Title: Uncharacterized protein (TCDM_05404) in Trypanosoma cruzi [V5BND7]

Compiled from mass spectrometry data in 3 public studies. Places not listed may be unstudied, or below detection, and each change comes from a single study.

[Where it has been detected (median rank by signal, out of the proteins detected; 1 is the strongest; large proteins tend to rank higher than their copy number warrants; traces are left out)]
- cultured cells	#1600 of 3200 (3 studies, 1100 to 1800)

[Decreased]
- metacyclic trypomastigotes vs epimastigotes, in Trypanosoma cruzi Sylvio X10 metacyclic trypomastigotes purified from culture vs Trypanosoma cruzi Sylvio X10 epimastigotes from axenic culture: 1.8x (n=4)
- amastigotes vs epimastigotes, in Trypanosoma cruzi Sylvio X10 amastigotes purified from infected H9-C2 cardiomyocyte cultures vs Trypanosoma cruzi Sylvio X10 epimastigotes from axenic culture: 1.9x (n=4)
- cell-derived trypomastigotes vs epimastigotes, in Trypanosoma cruzi Sylvio X10 cell culture-derived trypomastigotes from infected H9-C2 cardiomyocyte cultures vs Trypanosoma cruzi Sylvio X10 epimastigotes from axenic culture: 1.6x (n=4)